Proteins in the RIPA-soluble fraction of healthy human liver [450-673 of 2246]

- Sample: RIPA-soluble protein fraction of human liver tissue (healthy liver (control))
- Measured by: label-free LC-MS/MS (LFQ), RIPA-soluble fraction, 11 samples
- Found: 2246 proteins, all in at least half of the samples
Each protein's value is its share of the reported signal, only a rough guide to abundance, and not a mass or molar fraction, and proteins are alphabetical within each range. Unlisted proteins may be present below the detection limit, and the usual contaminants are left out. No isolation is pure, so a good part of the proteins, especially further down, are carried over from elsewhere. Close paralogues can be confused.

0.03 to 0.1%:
- AADAC (Arylacetamide deacetylase): usual location: endoplasmic reticulum and microsome membrane
- ACSL5 (Long-chain-fatty-acid--CoA ligase 5): usual location: mitochondrion and endoplasmic reticulum
- ADK (Adenosine kinase): usual location: nucleus and cytoplasm
- AGL (Glycogen debranching enzyme): usual location: cytoplasm
- APOC3 (Apolipoprotein C-III): usual location: secreted
- ARF1/ARF3 (ADP-ribosylation factor 1): usual location: Golgi and synapse
- ARF4 (ADP-ribosylation factor 4): usual location: Golgi and membrane
- ASGR1 (Asialoglycoprotein receptor 1): usual location: membrane and secreted
- ATP5F1E (ATP synthase F(1) complex subunit epsilon, mitochondrial): usual location: mitochondrion
- ATP5PB (ATP synthase peripheral stalk subunit b, mitochondrial): usual location: mitochondrion
- BCAP31 (B-cell receptor-associated protein 31): usual location: endoplasmic reticulum
- CAP1 (Adenylyl cyclase-associated protein 1): usual location: cell membrane
- CLTC (Clathrin heavy chain 1): usual location: cytoplasmic vesicle membrane and membrane
- COMT (Catechol O-methyltransferase): usual location: cytoplasm and cell membrane
- CTNNA1 (Catenin alpha-1): usual location: cytoplasm and cytoskeleton
- CYP1A2 (Cytochrome P450 1A2): usual location: endoplasmic reticulum and microsome membrane
- CYP2A6/CYP2A7/CYP2A13 (Cytochrome P450 2A6): usual location: endoplasmic reticulum and microsome membrane
- DMGDH (Dimethylglycine dehydrogenase, mitochondrial): usual location: mitochondrion
- ECHDC2 (Enoyl-CoA hydratase domain-containing protein 2, mitochondrial): usual location: mitochondrion
- EEF1G (Elongation factor 1-gamma)
- ERLIN1 (Erlin-1): usual location: endoplasmic reticulum
- EZR (Ezrin): usual location: apical cell membrane and cell projection
- FGA (Fibrinogen alpha chain): usual location: secreted
- FGB (Fibrinogen beta chain): usual location: secreted
- GAMT (Guanidinoacetate N-methyltransferase)
- GANAB (Neutral alpha-glucosidase AB): usual location: endoplasmic reticulum and Golgi
- GDI2 (Rab GDP dissociation inhibitor beta): usual location: cytoplasm and membrane
- GNB1 (Guanine nucleotide-binding protein G(I)/G(S)/G(T) subunit beta-1)
- GNB2 (Guanine nucleotide-binding protein G(I)/G(S)/G(T) subunit beta-2): usual location: cytoplasm and perinuclear region
- HGD (Homogentisate 1,2-dioxygenase)
- HNRNPA2B1 (Heterogeneous nuclear ribonucleoproteins A2/B1): usual location: nucleus and nucleoplasm
- LGALS4 (Galectin-4)
- LMNB1 (Lamin-B1): usual location: nucleus
- MMUT (Methylmalonyl-CoA mutase, mitochondrial): usual location: mitochondrion and cytoplasm
- NDRG2 (Protein NDRG2): usual location: cytoplasm and perinuclear region
- NIT2 (Omega-amidase NIT2): usual location: cytoplasm
- NNMT (Nicotinamide N-methyltransferase): usual location: cytoplasm
- PCBP2/PCBP3 (Poly(rC)-binding protein 2): usual location: nucleus and cytoplasm
- PMPCB (Mitochondrial-processing peptidase subunit beta): usual location: mitochondrion
- PON1 (Serum paraoxonase/arylesterase 1): usual location: secreted and extracellular space
- PRDX5 (Peroxiredoxin-5, mitochondrial): usual location: mitochondrion and cytoplasm
- PYGB (Glycogen phosphorylase, brain form)
- RAC1/RAC3 (Ras-related C3 botulinum toxin substrate 1): usual location: cell membrane and melanosome
- RAC2 (Ras-related C3 botulinum toxin substrate 2): usual location: cytoplasm
- RGN (Regucalcin): usual location: cytoplasm
- RPL15 (Large ribosomal subunit protein eL15): usual location: cytoplasm
- RPL21 (Large ribosomal subunit protein eL21): usual location: cytoplasm and cytosol
- RPL30 (Large ribosomal subunit protein eL30): usual location: cytoplasm
- RPL6 (Large ribosomal subunit protein eL6): usual location: cytoplasm and cytosol
- RPS27A (Ubiquitin-ribosomal protein eS31 fusion protein): usual location: cytoplasm and nucleus
- RTN4 (Reticulon-4): usual location: endoplasmic reticulum and cell membrane
- SARDH (Sarcosine dehydrogenase, mitochondrial): usual location: mitochondrion
- SFPQ (Splicing factor, proline- and glutamine-rich): usual location: nucleus and cytoplasm
- SFXN1 (Sideroflexin-1): usual location: mitochondrion
- SND1 (Staphylococcal nuclease domain-containing protein 1): usual location: cytoplasm and nucleus
- TMED10 (Transmembrane emp24 domain-containing protein 10): usual location: endoplasmic reticulum and Golgi
- TUBB (Tubulin beta chain): usual location: cytoplasm and cytoskeleton
- TUBB2A (Tubulin beta-2A chain): usual location: cytoplasm and cytoskeleton
- TUBB4B/TUBB4A (Tubulin beta-4B chain): usual location: cytoplasm and cytoskeleton
- UBA52/UBB/UBC (Ubiquitin-ribosomal protein eL40 fusion protein): usual location: cytoplasm and nucleus
- UGT1A6 (UDP-glucuronosyltransferase 1A6): usual location: microsome and endoplasmic reticulum
- UGT1A9 (UDP-glucuronosyltransferase 1A9): usual location: endoplasmic reticulum

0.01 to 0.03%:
- A2M (Alpha-2-macroglobulin): usual location: secreted
- AASS (Alpha-aminoadipic semialdehyde synthase, mitochondrial): usual location: mitochondrion
- ACAT2 (Acetyl-CoA acetyltransferase, cytosolic): usual location: cytoplasm and cytosol
- ACOX2 (Peroxisomal acyl-coenzyme A oxidase 2): usual location: peroxisome
- AKR7A2 (Aflatoxin B1 aldehyde reductase member 2): usual location: mitochondrion and Golgi
- AMDHD1 (Probable imidazolonepropionase)
- ANXA1 (Annexin A1): usual location: nucleus and cytoplasm
- APEH (Acylamino-acid-releasing enzyme): usual location: cytoplasm
- APOD (Apolipoprotein D): usual location: secreted
- ATP1A1 (Sodium/potassium-transporting ATPase subunit alpha-1): usual location: cell membrane and basolateral cell membrane
- ATP5MG (ATP synthase F(0) complex subunit g, mitochondrial): usual location: mitochondrion
- ATP5MK (ATP synthase F(0) complex subunit k, mitochondrial): usual location: mitochondrion
- ATP5PF (ATP synthase peripheral stalk subunit F6, mitochondrial): usual location: mitochondrion
- B2M (Beta-2-microglobulin): usual location: secreted and cell surface
- BGN (Biglycan): usual location: secreted and extracellular space
- BPHL (Serine hydrolase BPHL): usual location: mitochondrion
- C11orf54 (Ester hydrolase C11orf54): usual location: nucleus and cytoplasm
- C4B (Complement C4-B): usual location: secreted and synapse
- CBS (Cystathionine beta-synthase): usual location: cytoplasm and nucleus
- CISD1 (CDGSH iron-sulfur domain-containing protein 1): usual location: mitochondrion
- CLU (Clusterin): usual location: secreted and cytoplasm
- CMPK1 (UMP-CMP kinase): usual location: nucleus and cytoplasm
- COL6A3 (Collagen alpha-3(VI) chain): usual location: secreted and extracellular space
- COLGALT1 (Procollagen galactosyltransferase 1): usual location: endoplasmic reticulum
- COX7C (Cytochrome c oxidase subunit 7C, mitochondrial): usual location: mitochondrion
- CP (Ceruloplasmin): usual location: secreted
- CPT2 (Carnitine O-palmitoyltransferase 2, mitochondrial): usual location: mitochondrion
- CRAT (Carnitine O-acetyltransferase): usual location: endoplasmic reticulum and peroxisome
- CSRP1 (Cysteine and glycine-rich protein 1): usual location: nucleus
- CSTB (Cystatin-B): usual location: cytoplasm and nucleus
- CYB5R3 (NADH-cytochrome b5 reductase 3): usual location: endoplasmic reticulum and mitochondrion
- DAD1 (Dolichyl-diphosphooligosaccharide--protein glycosyltransferase subunit DAD1): usual location: endoplasmic reticulum
- DCN (Decorin): usual location: secreted and extracellular space
- DDAH1 (N(G),N(G)-dimethylarginine dimethylaminohydrolase 1)
- DDOST (Dolichyl-diphosphooligosaccharide--protein glycosyltransferase 48 kDa subunit): usual location: endoplasmic reticulum
- DDX17 (Probable ATP-dependent RNA helicase DDX17): usual location: nucleus and nucleolus
- DHCR7 (7-dehydrocholesterol reductase): usual location: endoplasmic reticulum
- DHRS4/DHRS4L2 (Dehydrogenase/reductase SDR family member 4): usual location: peroxisome and nucleus
- DLST (Dihydrolipoyllysine-residue succinyltransferase component of 2-oxoglutarate dehydrogenase complex, mitochondrial): usual location: mitochondrion and nucleus
- EPB41 (Protein 4.1): usual location: cytoplasm and cytoskeleton
- ERGIC1 (Endoplasmic reticulum-Golgi intermediate compartment protein 1): usual location: endoplasmic reticulum and Golgi
- ERLIN2 (Erlin-2): usual location: endoplasmic reticulum
- ERP44 (Endoplasmic reticulum resident protein 44): usual location: endoplasmic reticulum
- FDX1 (Adrenodoxin, mitochondrial): usual location: mitochondrion
- FKBP1A (Peptidyl-prolyl cis-trans isomerase FKBP1A): usual location: cytoplasm and cytosol
- FKBP2 (Peptidyl-prolyl cis-trans isomerase FKBP2): usual location: endoplasmic reticulum
- FLII (Protein flightless-1 homolog): usual location: nucleus and cytoplasm
- FLNA (Filamin-A): usual location: cytoplasm and cell cortex
- GAA (Lysosomal alpha-glucosidase): usual location: lysosome
- GALM (Galactose mutarotase): usual location: cytoplasm
- GCDH (Glutaryl-CoA dehydrogenase, mitochondrial): usual location: mitochondrion
- GLOD4 (Glyoxalase domain-containing protein 4): usual location: mitochondrion
- GNAI2 (Guanine nucleotide-binding protein G(i) subunit alpha-2): usual location: cytoplasm and cytoskeleton
- GNB4 (Guanine nucleotide-binding protein subunit beta-4)
- GSR (Glutathione reductase, mitochondrial): usual location: mitochondrion and cytoplasm
- H6PD (GDH/6PGL endoplasmic bifunctional protein): usual location: endoplasmic reticulum
- HARS1 (Histidine--tRNA ligase, cytoplasmic): usual location: cytoplasm
- HEBP1 (Heme-binding protein 1): usual location: cytoplasm
- HINT2 (Adenosine 5'-monophosphoramidase HINT2): usual location: mitochondrion
- HLA-A (HLA class I histocompatibility antigen, A alpha chain): usual location: cell membrane and endoplasmic reticulum
- HLA-C (HLA class I histocompatibility antigen, C alpha chain): usual location: cell membrane and endoplasmic reticulum
- HNRNPD (Heterogeneous nuclear ribonucleoprotein D0): usual location: nucleus and cytoplasm
- HNRNPF (Heterogeneous nuclear ribonucleoprotein F): usual location: nucleus and nucleoplasm
- HNRNPH1 (Heterogeneous nuclear ribonucleoprotein H): usual location: nucleus and nucleoplasm
- HNRNPH2 (Heterogeneous nuclear ribonucleoprotein H2): usual location: nucleus and nucleoplasm
- HNRNPK (Heterogeneous nuclear ribonucleoprotein K): usual location: cytoplasm and nucleus
- HNRNPR (Heterogeneous nuclear ribonucleoprotein R): usual location: nucleus and microsome
- HNRNPU (Heterogeneous nuclear ribonucleoprotein U): usual location: nucleus and chromosome
- HSD17B12 (Very-long-chain 3-oxoacyl-CoA reductase): usual location: endoplasmic reticulum
- HSD17B8 ((3R)-3-hydroxyacyl-CoA dehydrogenase): usual location: mitochondrion
- HSPA4 (Heat shock 70 kDa protein 4): usual location: cytoplasm
- HYOU1 (Hypoxia up-regulated protein 1): usual location: endoplasmic reticulum
- ILVBL (2-hydroxyacyl-CoA lyase 2): usual location: endoplasmic reticulum
- IQGAP2 (Ras GTPase-activating-like protein IQGAP2)
- ITGB1 (Integrin beta-1): usual location: cell membrane and cell projection
- LAMP1 (Lysosome-associated membrane glycoprotein 1): usual location: lysosome and endosome membrane
- LMAN2 (Vesicular integral-membrane protein VIP36): usual location: endoplasmic reticulum and Golgi
- LMNB2 (Lamin-B2): usual location: nucleus
- LUM (Lumican): usual location: secreted and extracellular space
- MLEC (Malectin): usual location: endoplasmic reticulum
- NAPRT (Nicotinate phosphoribosyltransferase): usual location: cytoplasm and cytosol
- NDUFA4 (Cytochrome c oxidase subunit NDUFA4): usual location: mitochondrion
- NDUFS1 (NADH-ubiquinone oxidoreductase 75 kDa subunit, mitochondrial): usual location: mitochondrion
- NIPSNAP2 (Protein NipSnap homolog 2): usual location: mitochondrion
- NQO2 (Ribosyldihydronicotinamide dehydrogenase [quinone]): usual location: cytoplasm
- PAICS (Bifunctional phosphoribosylaminoimidazole carboxylase/phosphoribosylaminoimidazole succinocarboxamide synthetase)
- PCCB (Propionyl-CoA carboxylase beta chain, mitochondrial): usual location: mitochondrion
- PCK1 (Phosphoenolpyruvate carboxykinase, cytosolic [GTP]): usual location: cytoplasm and cytosol
- PCYOX1 (Prenylcysteine oxidase 1): usual location: lysosome
- PCYT2 (Ethanolamine-phosphate cytidylyltransferase)
- PIPOX (Peroxisomal sarcosine oxidase): usual location: peroxisome
- PPP2R1A (Serine/threonine-protein phosphatase 2A 65 kDa regulatory subunit A alpha isoform): usual location: cytoplasm and nucleus
- PSAP (Prosaposin): usual location: lysosome and secreted
- PSMA1 (Proteasome subunit alpha type-1): usual location: cytoplasm and nucleus
- PSMA3 (Proteasome subunit alpha type-3): usual location: cytoplasm and nucleus
- PSMA6 (Proteasome subunit alpha type-6): usual location: cytoplasm and nucleus
- PSMB1 (Proteasome subunit beta type-1): usual location: cytoplasm and nucleus
- PSMB6 (Proteasome subunit beta type-6): usual location: cytoplasm and nucleus
- PSME1 (Proteasome activator complex subunit 1)
- PSME2 (Proteasome activator complex subunit 2)
- RAB1A (Ras-related protein Rab-1A): usual location: Golgi and endoplasmic reticulum
- RAB1B/RAB1C (Ras-related protein Rab-1B): usual location: cytoplasm and membrane
- RAB8A (Ras-related protein Rab-8A): usual location: cell membrane and Golgi
- RBP5 (Retinol-binding protein 5): usual location: cytoplasm
- RHOG (Rho-related GTP-binding protein RhoG): usual location: cell membrane
- RPL11 (Large ribosomal subunit protein uL5): usual location: nucleus and nucleolus
- RPL13 (Large ribosomal subunit protein eL13): usual location: cytoplasm
- RPL13A (Large ribosomal subunit protein uL13): usual location: cytoplasm
- RPL17 (Large ribosomal subunit protein uL22): usual location: cytoplasm
- RPL18A (Large ribosomal subunit protein eL20): usual location: cytoplasm
- RPL23 (Large ribosomal subunit protein uL14): usual location: cytoplasm
- RPL23A (Large ribosomal subunit protein uL23): usual location: cytoplasm and nucleus
- RPL3 (Large ribosomal subunit protein uL3): usual location: nucleus and nucleolus
- RPL32 (Large ribosomal subunit protein eL32): usual location: cytoplasm
- RPL5 (Large ribosomal subunit protein uL18): usual location: cytoplasm and nucleus
- RPL7 (Large ribosomal subunit protein uL30): usual location: cytoplasm
- RPL8 (Large ribosomal subunit protein uL2): usual location: cytoplasm
- RPS10/RPS10P5 (Small ribosomal subunit protein eS10): usual location: cytoplasm and nucleus
- RPS11 (Small ribosomal subunit protein uS17): usual location: cytoplasm and nucleus
- RPS14 (Small ribosomal subunit protein uS11): usual location: cytoplasm and nucleus
- RPS17 (Small ribosomal subunit protein eS17): usual location: cytoplasm and nucleus
- RPS27 (Small ribosomal subunit protein eS27): usual location: cytoplasm and nucleus
- RPS27L (Ribosomal protein eS27-like)
- RPS4X (Small ribosomal subunit protein eS4, X isoform): usual location: cytoplasm and nucleus
- RPS5 (Small ribosomal subunit protein uS7): usual location: cytoplasm and nucleus
- RPS6 (Small ribosomal subunit protein eS6): usual location: cytoplasm and nucleus
- RPS8 (Small ribosomal subunit protein eS8): usual location: cytoplasm and membrane
- S100A6 (Protein S100-A6): usual location: nucleus and cytoplasm
- SCCPDH (Saccharopine dehydrogenase-like oxidoreductase)
- SEC31A (Protein transport protein Sec31A): usual location: cytoplasm and cytoplasmic vesicle
- SLC25A10 (Mitochondrial dicarboxylate carrier): usual location: mitochondrion
- SLC27A2 (Long-chain fatty acid transport protein 2): usual location: endoplasmic reticulum and peroxisome
- SPRYD4 (SPRY domain-containing protein 4)
- SPTBN1 (Spectrin beta chain, non-erythrocytic 1): usual location: cytoplasm and cytoskeleton
- SPTBN2 (Spectrin beta chain, non-erythrocytic 2): usual location: cytoplasm and cytoskeleton
- SRSF3 (Serine/arginine-rich splicing factor 3): usual location: nucleus and cytoplasm
- SSR4 (Translocon-associated protein subunit delta): usual location: endoplasmic reticulum
- STEAP3 (Metalloreductase STEAP3): usual location: endosome membrane
- STOM (Stomatin): usual location: cell membrane and cytoplasm
- STT3A (Dolichyl-diphosphooligosaccharide--protein glycosyltransferase subunit STT3A): usual location: endoplasmic reticulum
- SUMO2 (Small ubiquitin-related modifier 2): usual location: nucleus and pml body
- SUMO3 (Small ubiquitin-related modifier 3): usual location: cytoplasm and nucleus
- SUOX (Sulfite oxidase, mitochondrial): usual location: mitochondrion
- SYNCRIP (Heterogeneous nuclear ribonucleoprotein Q): usual location: cytoplasm and microsome
- TBCA (Tubulin-specific chaperone A): usual location: cytoplasm and cytoskeleton
- TIMM8A (Mitochondrial import inner membrane translocase subunit Tim8 A): usual location: mitochondrion
- TLN1 (Talin-1): usual location: cell projection and ruffle membrane
- TTN (Titin): usual location: cytoplasm and nucleus
- TUBA4A (Tubulin alpha-4A chain): usual location: cytoplasm and cytoskeleton
- TXNRD2 (Thioredoxin reductase 2, mitochondrial): usual location: mitochondrion
- UBA1 (Ubiquitin-like modifier-activating enzyme 1): usual location: cytoplasm and mitochondrion
- UBE2N/UBE2NL (Ubiquitin-conjugating enzyme E2 N): usual location: nucleus and cytoplasm
- UGT1A1 (UDP-glucuronosyltransferase 1A1): usual location: endoplasmic reticulum and cytoplasm
- UGT1A5 (UDP-glucuronosyltransferase 1A5): usual location: endoplasmic reticulum
- UQCRC2 (Cytochrome b-c1 complex subunit 2, mitochondrial): usual location: mitochondrion
- UQCRH/UQCRHL (Cytochrome b-c1 complex subunit 6, mitochondrial): usual location: mitochondrion
- UROC1 (Urocanate hydratase)
- VCL (Vinculin): usual location: cell membrane and cell junction
- VCP (Transitional endoplasmic reticulum ATPase): usual location: cytoplasm and cytosol
- VDAC3 (Non-selective voltage-gated ion channel VDAC3): usual location: mitochondrion and membrane
- VKORC1 (Vitamin K epoxide reductase complex subunit 1): usual location: endoplasmic reticulum
- WDR1 (WD repeat-containing protein 1): usual location: cytoplasm and cytoskeleton